# Sus scrofa Phospholysine phosphohistidine inorganic pyrophosphate phosphatase (LHPP)

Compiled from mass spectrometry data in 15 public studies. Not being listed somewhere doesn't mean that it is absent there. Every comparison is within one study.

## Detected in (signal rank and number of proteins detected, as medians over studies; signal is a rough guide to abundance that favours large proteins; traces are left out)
- jejunum: rank 840 of 3500 (1 study)
- fermented sausage (Sus scrofa with Lactococcus lactis): rank 670 of 1900 (1 study)
- ileum: rank 920 of 3300 (1 study)
- stomach pylorus: rank 960 of 3000 (1 study)
- caudate nucleus: rank 1300 of 5100 (1 study)
- cecum: rank 1100 of 3500 (1 study)
- duodenum: rank 1100 of 3500 (1 study)
- cerebral cortex: rank 1400 of 4600 (1 study)
- proximal colon: rank 1300 of 3500 (1 study)
- liver: rank 1600 of 3700 (2 studies, 970 to 2200)
- right ventricle: rank 1900 of 5000 (1 study)
- kidney: rank 1600 of 3300 (1 study)
- pancreas: rank 2400 of 6900 (1 study)
- heart left ventricle: rank 1800 of 3500 (1 study)
- distal colon: rank 1800 of 3200 (1 study)
- pancreatic ductal organoids: rank 3000 of 8300 (1 study)
- left atrium: rank 2400 of 5200 (1 study)
- left ventricle: rank 2400 of 5000 (1 study)
- right atrium: rank 2500 of 5200 (1 study)
- peripheral blood mononuclear cells: rank 1900 of 2800 (1 study)
- lung: rank 2800 of 6100 (1 study)
- longissimus dorsi muscle: rank 2900 of 5100 (1 study)
- pituitary gland: rank 3300 of 6400 (1 study)
- endometrium: rank 3200 of 5100 (1 study)

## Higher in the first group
- longissimus dorsi muscle of large-body Lijiang pigs; 6 months vs 0 months old, large-body Lijiang pigs: 2.2-fold (n=3)